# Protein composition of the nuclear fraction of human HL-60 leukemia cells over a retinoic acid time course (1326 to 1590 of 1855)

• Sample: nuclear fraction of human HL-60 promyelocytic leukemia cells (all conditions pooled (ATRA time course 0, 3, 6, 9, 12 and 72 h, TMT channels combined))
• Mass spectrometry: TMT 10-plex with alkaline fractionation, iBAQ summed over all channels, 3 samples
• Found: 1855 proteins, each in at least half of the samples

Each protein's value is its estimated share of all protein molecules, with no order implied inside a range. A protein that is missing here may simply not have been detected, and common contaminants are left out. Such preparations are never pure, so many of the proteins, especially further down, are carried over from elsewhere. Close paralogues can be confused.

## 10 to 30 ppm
• Very long-chain specific acyl-CoA dehydrogenase, mitochondrial (ACADVL)
• Arf-GAP with coiled-coil, ANK repeat and PH domain-containing protein 1 (ACAP1)
• Proteasomal ubiquitin receptor ADRM1 (ADRM1)
• Anaphase-promoting complex subunit 5 (ANAPC5)
• Annexin A1 (ANXA1)
• MICOS complex subunit MIC27 (APOOL)
• Aprataxin (APTX)
• Rho GTPase-activating protein 1 (ARHGAP1)
• Rho GTPase-activating protein 15 (ARHGAP15)
• Rho GTPase-activating protein 25 (ARHGAP25)
• Sarcoplasmic/endoplasmic reticulum calcium ATPase 2 (ATP2A2)
• Sarcoplasmic/endoplasmic reticulum calcium ATPase 3 (ATP2A3)
• Lys-63-specific deubiquitinase BRCC36 (BRCC3)
• Bromodomain-containing protein 7 (BRD7)
• Bromodomain-containing protein 8 (BRD8)
• Bystin (BYSL)
• Multifunctional protein CAD (CAD)
• Calumenin (CALU)
• Chromobox protein homolog 8 (CBX8)
• Coiled-coil domain-containing protein 9 (CCDC9)
• G2/mitotic-specific cyclin-B2 (CCNB2)
• Centromere protein U (CENPU)
• CLIP-associating protein 2 (CLASP2)
• Collagen alpha-1(I) chain (COL1A1)
• Beta/gamma crystallin domain-containing protein 1 (CRYBG1)
• CTP synthase 1 (CTPS1)
• CXXC-type zinc finger protein 1 (CXXC1)
• CYFIP-related Rac1 interactor B (CYRIB/CYRIA)
• Death-associated protein kinase 3 (DAPK3)
• ATP-dependent RNA helicase DDX24 (DDX24)
• ATP-dependent RNA helicase DDX51 (DDX51)
• Protein diaphanous homolog 2 (DIAPH2)
• DnaJ homolog subfamily C member 7 (DNAJC7)
• Engulfment and cell motility protein 2 (ELMO2)
• E1A-binding protein p400 (EP400)
• Endoplasmic reticulum metallopeptidase 1 (ERMP1)
• Exocyst complex component 1 (EXOC1)
• Protein FAM98B (FAM98B)
• Fatty acid synthase (FASN)
• Stalled ribosome sensor GCN1 (GCN1)
• GEM-interacting protein (GMIP)
• COP9 signalosome complex subunit 1 (GPS1)
• Gelsolin (GSN)
• Transcription initiation factor IIE subunit beta (GTF2E2)
• General transcription factor 3C polypeptide 5 (GTF3C5)
• HAUS augmin-like complex subunit 8 (HAUS8)
• Helicase-like transcription factor (HLTF)
• Heterogeneous nuclear ribonucleoprotein L-like (HNRNPLL)
• Gamma-interferon-inducible protein 16 (IFI16)
• Integrator complex subunit 1 (INTS1)
• Integrator complex subunit 2 (INTS2)
• Importin-5 (IPO5)
• Ras GTPase-activating-like protein IQGAP1 (IQGAP1)
• Interferon regulatory factor 2-binding protein 1 (IRF2BP1)
• Lysine--tRNA ligase (KARS1)
• Cysteine-rich protein 2-binding protein (KAT14)
• Kinesin-like protein KIF18B (KIF18B)
• Kinesin-like protein KIFC1 (KIFC1)
• Cytosol aminopeptidase (LAP3)
• LIM and SH3 domain protein 1 (LASP1)
• Vesicular integral-membrane protein VIP36 (LMAN2)
• Leucine-rich repeat-containing protein 41 (LRRC41)
• Cation-dependent mannose-6-phosphate receptor (M6PR)
• Dual specificity mitogen-activated protein kinase kinase 3 (MAP2K3)
• Microtubule-associated protein 4 (MAP4)
• MAP7 domain-containing protein 1 (MAP7D1)
• Serine/threonine-protein kinase MARK2 (MARK2)
• NAD-dependent malic enzyme, mitochondrial (ME2)
• Protein ENL (MLLT1)
• Multiple myeloma tumor-associated protein 2 (MMTAG2)
• Vacuolar fusion protein MON1 homolog B (MON1B)
• ATPase MORC2 (MORC2)
• MORC family CW-type zinc finger protein 3 (MORC3)
• Large ribosomal subunit protein mL55 (MRPL55)
• Mitochondrial carrier homolog 1 (MTCH1)
• Exosome RNA helicase MTR4 (MTREX)
• N-alpha-acetyltransferase 15, NatA auxiliary subunit (NAA15)
• Condensin-2 complex subunit H2 (NCAPH2)
• Nuclear cap-binding protein subunit 1 (NCBP1)
• BOS complex subunit NCLN (NCLN)
• Nucleoporin NDC1 (NDC1)
• Negative elongation factor B (NELFB)
• Nuclear factor 1 C-type (NFIC)
• Nucleolar protein 10 (NOL10)
• Histone-lysine N-methyltransferase NSD3 (NSD3)
• E3 SUMO-protein ligase NSE2 (NSMCE2)
• Non-structural maintenance of chromosomes element 4 homolog A (NSMCE4A)
• Nucleolar and spindle-associated protein 1 (NUSAP1)
• Nuclear valosin-containing protein-like (NVL)
• Origin recognition complex subunit 3 (ORC3)
• RNA polymerase II-associated factor 1 homolog (PAF1)
• Peroxisomal membrane protein 11B (PEX11B)
• Phosphopentomutase (PGM2)
• Lysine-specific demethylase PHF2 (PHF2)
• PH-interacting protein (PHIP)
• 1-phosphatidylinositol 4,5-bisphosphate phosphodiesterase beta-3 (PLCB3)
• Serine/threonine-protein kinase PLK1 (PLK1)
• Pogo transposable element with ZNF domain (POGZ)
• DNA polymerase delta catalytic subunit (POLD1)
• DNA-directed RNA polymerase I subunit RPA34 (POLR1G)
• Protein phosphatase 1G (PPM1G)
• Serine/threonine-protein phosphatase 1 regulatory subunit 10 (PPP1R10)
• Serine/threonine-protein phosphatase 2A 65 kDa regulatory subunit A beta isoform (PPP2R1B)
• U4/U6 small nuclear ribonucleoprotein Prp4 (PRPF4)
• Proteasome subunit alpha type-6 (PSMA6)
• 26S proteasome regulatory subunit 6A (PSMC3)
• 26S proteasome regulatory subunit 6B (PSMC4)
• 26S proteasome non-ATPase regulatory subunit 13 (PSMD13)
• Ras-related protein Rab-1B (RAB1B)
• E3 ubiquitin-protein ligase RAD18 (RAD18)
• RAS guanyl-releasing protein 2 (RASGRP2)
• RNA-binding motif protein, X-linked 2 (RBMX2)
• Radixin (RDX)
• DNA-binding protein REPIN1 (REPIN1)
• Regulation of nuclear pre-mRNA domain-containing protein 2 (RPRD2)
• Retinoic acid receptor RXR-beta (RXRB)
• Sec1 family domain-containing protein 1 (SCFD1)
• Neutral amino acid transporter B(0) (SLC1A5)
• SWI/SNF-related matrix-associated actin-dependent regulator of chromatin subfamily D member 1 (SMARCD1)
• Structural maintenance of chromosomes protein 6 (SMC6)
• Sphingomyelin phosphodiesterase 4 (SMPD4)
• WD40 repeat-containing protein SMU1 (SMU1)
• Sorbitol dehydrogenase (SORD)
• Nuclear autoantigen Sp-100 (SP100)
• Sp110 nuclear body protein (SP110)
• Msx2-interacting protein (SPEN)
• Sulfide:quinone oxidoreductase, mitochondrial (SQOR)
• Transcription initiation factor TFIID subunit 6 (TAF6)
• Transcription initiation factor TFIID subunit 9 (TAF9/TAF9B)
• Protein TASOR (TASOR)
• Mitochondrial import inner membrane translocase subunit Tim21 (TIMM21)
• E3 ubiquitin-protein ligase TRIP12 (TRIP12)
• Ubiquitin carboxyl-terminal hydrolase isozyme L3 (UCHL3)
• Nucleolar pre-ribosomal-associated protein 1 (URB1)
• Ubiquitin carboxyl-terminal hydrolase 39 (USP39)
• Synaptic vesicle membrane protein VAT-1 homolog (VAT1)
• WD repeat-containing protein 70 (WDR70)
• WD repeat-containing protein 76 (WDR76)
• Pre-mRNA-splicing factor SYF1 (XAB2)
• Exportin-1 (XPO1)
• 5'-3' exoribonuclease 2 (XRN2)
• Zinc finger CCCH domain-containing protein 4 (ZC3H4)
• MYND-type zinc finger-containing chromatin reader ZMYND8 (ZMYND8)
• Zinc finger protein 512B (ZNF512B)
• Zinc finger protein 579 (ZNF579)
• E3 ubiquitin-protein ligase ZNF598 (ZNF598)
• Zinc finger protein 768 (ZNF768)

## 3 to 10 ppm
• Alanine--tRNA ligase, cytoplasmic (AARS1)
• Actin-related protein 8 (ACTR8)
• Activity-dependent neuroprotector homeobox protein 2 (ADNP2)
• Neuroblast differentiation-associated protein AHNAK (AHNAK)
• Activator of 90 kDa heat shock protein ATPase homolog 1 (AHSA1)
• Anaphase-promoting complex subunit 2 (ANAPC2)
• Anillin (ANLN)
• AP-1 complex subunit gamma-1 (AP1G1)
• AP-2 complex subunit alpha-1 (AP2A1/AP2A2)
• Rho guanine nucleotide exchange factor 18 (ARHGEF18)
• AT-rich interactive domain-containing protein 2 (ARID2)
• Apoptosis regulator BAX (BAX)
• Bromodomain adjacent to zinc finger domain protein 2A (BAZ2A)
• HMG box transcription factor BBX (BBX)
• Nucleosome-remodeling factor subunit BPTF (BPTF)
• Bromodomain-containing protein 2 (BRD2)
• Calpain-1 catalytic subunit (CAPN1)
• Myeloid cell surface antigen CD33 (CD33)
• Pre-mRNA-processing factor 17 (CDC40)
• Cell division cycle-associated protein 2 (CDCA2)
• Chromodomain-helicase-DNA-binding protein 2 (CHD2)
• Chromodomain-helicase-DNA-binding protein 8 (CHD8)
• Cytoskeleton-associated protein 2 (CKAP2)
• Clathrin heavy chain 1 (CLTC)
• CCR4-NOT transcription complex subunit 10 (CNOT10)
• Coatomer subunit beta (COPB1)
• Coatomer subunit gamma-1 (COPG1)
• COP9 signalosome complex subunit 4 (COPS4)
• Beta-catenin-like protein 1 (CTNNBL1)
• Probable ATP-dependent RNA helicase DDX23 (DDX23)
• ATP-dependent RNA helicase DHX33 (DHX33)
• Protein diaphanous homolog 1 (DIAPH1)
• Dedicator of cytokinesis protein 5 (DOCK5)
• ETS domain-containing protein Elk-1 (ELK1)
• Erlin-1 (ERLIN1)
• Exosome complex component RRP45 (EXOSC9)
• FAS-associated factor 1 (FAF1)
• Fanconi anemia group I protein (FANCI)
• NADPH:adrenodoxin oxidoreductase, mitochondrial (FDXR)
• Tyrosine-protein kinase Fes/Fps (FES)
• Pre-mRNA 3'-end-processing factor FIP1 (FIP1L1)
• Forkhead box protein K2 (FOXK2)
• FYN-binding protein 1 (FYB1)
• General transcription factor 3C polypeptide 4 (GTF3C4)
• HBS1-like protein (HBS1L)
• Vigilin (HDLBP)
• Peroxisomal multifunctional enzyme type 2 (HSD17B4)
• Heat shock protein 105 kDa (HSPH1)
• 17S U2 SnRNP complex component HTATSF1 (HTATSF1)
• Hypoxia up-regulated protein 1 (HYOU1)
• Pro-interleukin-16 (IL16)
• Integrin-linked kinase-associated serine/threonine phosphatase 2C (ILKAP)
• Integrator complex subunit 5 (INTS5)
• Histone acetyltransferase KAT2A (KAT2A)
• Lysine-specific demethylase 2A (KDM2A)
• Kinesin-like protein KIF23 (KIF23)
• Protein KRI1 homolog (KRI1)
• La-related protein 1 (LARP1)
• La-related protein 7 (LARP7)
• Lysosomal alpha-mannosidase (MAN2B1)
• Mediator of RNA polymerase II transcription subunit 1 (MED1)
• Mitotic deacetylase-associated SANT domain protein (MIDEAS)
• Unconventional myosin-Va (MYO5A)
• Deubiquitinase MYSM1 (MYSM1)
• N-alpha-acetyltransferase 10 (NAA10)
• Condensin-2 complex subunit G2 (NCAPG2)
• Negative elongation factor A (NELFA)
• Nuclear factor related to kappa-B-binding protein (NFRKB)
• NAD(P) transhydrogenase, mitochondrial (NNT)
• RNA cytosine C(5)-methyltransferase NSUN2 (NSUN2)
• Programmed cell death protein 4 (PDCD4)
• Proline-, glutamic acid- and leucine-rich protein 1 (PELP1)
• Mitochondrial-processing peptidase subunit beta (PMPCB)
• Polyribonucleotide nucleotidyltransferase 1, mitochondrial (PNPT1)
• DNA-directed RNA polymerase I subunit RPA2 (POLR1B)
• Peptidyl-prolyl cis-trans isomerase E (PPIE)
• cAMP-dependent protein kinase type II-alpha regulatory subunit (PRKAR2A)
• U4/U6 small nuclear ribonucleoprotein Prp3 (PRPF3)
• Proteasome subunit alpha type-1 (PSMA1)
• Pseudouridylate synthase 1 homolog (PUS1)
• RNA-binding protein 12 (RBM12)
• Ribosomal protein S6 kinase alpha-1 (RPS6KA1/RPS6KA3)
• Ribosome-binding protein 1 (RRBP1)
• Ribonucleoside-diphosphate reductase subunit M2 (RRM2)
• Phosphatidylinositol-3-phosphatase SAC1 (SACM1L)
• SR-related and CTD-associated factor 4 (SCAF4)
• Sentrin-specific protease 1 (SENP1)
• SAGA-associated factor 29 (SGF29)
• Amino acid transporter heavy chain SLC3A2 (SLC3A2)
• Ankyrin repeat domain-containing protein SOWAHD (SOWAHD)
• Signal transducer and activator of transcription 1-alpha/beta (STAT1)
• Striatin (STRN)
• Transcription elongation factor SPT6 (SUPT6H)
• Tyrosine-protein kinase SYK (SYK)
• Transforming acidic coiled-coil-containing protein 1 (TACC1)
• Transcription initiation factor TFIID subunit 4 (TAF4)
• Transcription initiation factor TFIID subunit 5 (TAF5/KATNIP)
• DNA topoisomerase 3-beta-1 (TOP3B)
• DNA topoisomerase 2-binding protein 1 (TOPBP1)
• Translin-associated protein X (TSNAX)
• Gamma-tubulin complex component 2 (TUBGCP2)
• BRCA1-A complex subunit RAP80 (UIMC1)
• Protein unc-13 homolog D (UNC13D)
• Unhealthy ribosome biogenesis protein 2 homolog (URB2)
• Ubiquitin carboxyl-terminal hydrolase 36 (USP36)
• U3 small nucleolar RNA-associated protein 6 homolog (UTP6)
• NEDD4-like E3 ubiquitin-protein ligase WWP2 (WWP2)
• DNA repair protein complementing XP-C cells (XPC)
• Zinc finger and BTB domain-containing protein 11 (ZBTB11)
• Zinc finger and BTB domain-containing protein 48 (ZBTB48)
• Zinc finger CCCH domain-containing protein 14 (ZC3H14)
• Zinc finger E-box-binding homeobox 2 (ZEB2)
• CAAX prenyl protease 1 homolog (ZMPSTE24)
• Zinc finger MYM-type protein 2 (ZMYM2)
• Zinc finger MYM-type protein 3 (ZMYM3)
• Zinc finger protein 280C (ZNF280C)
• Zinc finger protein 48 (ZNF48)
• Zinc finger protein 573 (ZNF573/ZNF486/ZNF322/…)